## Rattus norvegicus Pkp2, Plakophilin-2 [F1M7L9]

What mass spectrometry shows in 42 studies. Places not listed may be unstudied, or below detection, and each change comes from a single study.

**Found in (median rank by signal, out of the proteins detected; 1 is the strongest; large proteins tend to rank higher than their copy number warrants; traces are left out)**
heart  rank 300 of 4000 (11 studies, middle half 260 to 390)
heart left ventricle  rank 300 of 3300 (4 studies, 160 to 480)
primitive heart tube  rank 760 of 7100 (1 study)
cardiomyocytes  rank 580 of 4000 (3 studies, 370 to 1800)
atrial cardiomyocytes  rank 630 of 4400 (1 study)
left atrium  rank 1200 of 5600 (1 study)
cardiomyocyte-neuron co-culture  rank 850 of 2500 (1 study)
right atrium  rank 1300 of 5700 (1 study)
glomerulus  rank 1400 of 6200 (1 study)
submandibular gland  rank 1200 of 4700 (1 study)
right ventricle  rank 1600 of 5300 (1 study)
heart primordium  rank 2100 of 7200 (1 study)
left ventricle  rank 1800 of 5400 (1 study)
prostate  rank 1600 of 3900 (1 study)
neurointermediate lobe of pituitary  rank 2400 of 7400 (2 studies, 2000 to 2900)
Sertoli cells  rank 2000 of 4400 (1 study)
liver  rank 1900 of 3700 (7 studies, 1200 to 2200)
kidney tubules  rank 2600 of 5900 (1 study)
hippocampus  rank 2400 of 4600 (4 studies, 2200 to 2500)
INS-1E cells  rank 3800 of 10000 (1 study)
kidney  rank 3900 of 7600 (2 studies, 3400 to 4400)
cultured neuronal cells  rank 4000 of 6300 (1 study)

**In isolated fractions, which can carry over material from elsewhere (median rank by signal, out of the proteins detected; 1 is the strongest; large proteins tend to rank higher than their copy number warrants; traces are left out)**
INS-1E cells, nucleus  rank 2000 of 9300 (1 study)

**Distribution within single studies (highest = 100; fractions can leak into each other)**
fractions of INS-1E cells: nucleus 100, whole 35, cytoplasm 29, membranes 18

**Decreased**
Tbx18 transduction vs GFP transduction [neonatal rat ventricular myocytes in culture]: 1.5x (n=5)

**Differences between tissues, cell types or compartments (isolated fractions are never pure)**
cardiac fibroblasts vs cardiomyocytes [Rattus norvegicus]: 2x lower (n=3)
cytoplasm vs total lysate [Rattus norvegicus INS-1E cells]: 1.6x lower (n=3)
membrane fraction vs total lysate [Rattus norvegicus INS-1E cells]: 2.2x lower (n=3)
nucleus vs total lysate [Rattus norvegicus INS-1E cells]: 2.7x higher (n=3)
tubules vs glomeruli, after ex vivo perifusion [Rattus norvegicus]: 2.9x lower (n=3)
left atrium vs left ventricle [heart tissue of rats]: 2x higher (n=3)